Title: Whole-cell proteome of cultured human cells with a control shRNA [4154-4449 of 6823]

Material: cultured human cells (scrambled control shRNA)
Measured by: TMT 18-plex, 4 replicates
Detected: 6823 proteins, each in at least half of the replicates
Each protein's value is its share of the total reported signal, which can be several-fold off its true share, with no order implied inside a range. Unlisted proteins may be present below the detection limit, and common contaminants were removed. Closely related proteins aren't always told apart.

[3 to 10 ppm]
ABCB10
ACTR8
ADNP
AFF4
AGPAT4
AKT1S1
AKT3
ALDH4A1
ANK3
ANKRD13A
APBB2
APOL2
ARHGEF10
ASMTL
ATP2C1
ATRX
ATXN3
BLOC1S1
BLOC1S5
BRD8
BST2
BUB1
BUB1B
C8orf33
CCDC91
CDC123
CGGBP1
CHCHD4
CHKA
CLEC16A
CLIC3
CLPTM1L
CNOT2
COG3
COL5A1
CPSF4
CRACR2A
CRYBG3
CST2
CTSA
CTU1
CYLD
DAXX
DIS3L
DNAJC5
DOP1B
DPY30
DUSP4
EHHADH
EHMT2
EIF2AK4
EIF2D
ELP4
ENDOG
EPN1
ERAL1
ERN1
ERRFI1
EVI5
FADD
FAM118B
FIG4
FN3K
FRMD8
FUCA2
GAA
GALNT3
GATB
GEMIN2
GGCX
GLIPR1
GPATCH8
GPN1
GPSM1
GPX4
GSE1
GTF2H4
H1-0
HACD2
HAUS6
HAX1
HEATR1
HEATR5B
HEBP2
HINT3
HMGA2
HMGN5
IFT52
INSR
INTS12
IP6K1
IQSEC2
IRS1
ISY1
ITGA1
ITPK1
JTB
KBTBD2
KCTD10
KDM5A
KIAA2013
KIF16B
KLHL26
LAS1L
LIMD1
LIMD2
LNPK
LPIN3
LRCH1
LRCH3
LRRC1
LRRC8C
LTBR
LTN1
MAEA
MAFG
MAGEC2
MAP3K7
MAPKAP1
MCL1
MCUR1
MED17
MELTF
MEMO1
METTL14
METTL16
MFGE8
MGAT1
MIB1
MICALL1
MIDEAS
MIEN1
MOSPD2
MPDZ
MPZL1
MROH1
MSRB2
MYEF2
MYO5C
N4BP1
NANP
NCAPD3
NCKIPSD
NCOA7
NDE1
NDUFB4
NDUFB5
NDUFB8
NDUFC2
NFKBIB
NFYC
NIN
NOB1
NR2C2AP
NR2F6
NSUN5
NUP35
OAS3
OCLN
OPA3
OSBP2
OXSM
PANK1
PARP10
PBRM1
PDIA5
PDLIM2
PDPK1
PDXP
PET100
PEX16
PEX5
PHKA1
PHKA2
PHKB
PHLDB1
PHLDB2
PIK3CA
PIKFYVE
PIP4K2B
PIP4P1
PKP3
PLEKHA1
PLEKHO2
PLXNA2
POLG2
POLR1B
POLR3B
POLR3C
POLR3F
PPIP5K1
PPP1R3D
PRCC
PRKD2
PRP4K
PRPF38B
PSEN1
PSMB10
PSMG1
PTPN14
RAB20
RAB23
RABGEF1
RBM28
REEP6
RICTOR
RIF1
RIN1
RIN2
RIOK2
RIPOR1
RNF123
RPE
RPL7L1
RPRD2
RPS6KB2
RSF1
RTKN
RYBP
SDSL
SEMA7A
SERF2
SLC4A7
SMG7
SNRNP40
SOS1
SOS2
SPANXB1
SPDL1
SRCAP
SRFBP1
STX16
SURF1
SYNM
SYNRG
SZRD1
TAF7
TAOK2
TATDN1
TBC1D9
TBCEL
TBCK
TENM3
TEPSIN
TFB2M
THBS2
THOC3
THOC7
TIMM17B
TMEM106B
TMEM115
TMEM30A
TMEM41A
TNIK
TOE1
TOP3B
TPST2
TRADD
TRAPPC13
TRAPPC6B
TRAPPC9
TRIM26
TRIM4
TRMT2A
TSC2
TSPAN14
UBE2E2
UBR1
UCK1
UNC119B
USP3
USP48
UTP20
UTP25
VAV2
VMP1
VTI1B
WASF1
WBP4
WDFY3
WDR18
WDR55
WDR75
WTAP
XXYLT1
YRDC
ZC3H4
ZMYM1
ZMYM2
ZNF121
ZNF143
ZNF24
ZNF326
ZNF330
ZNF579
ZNHIT6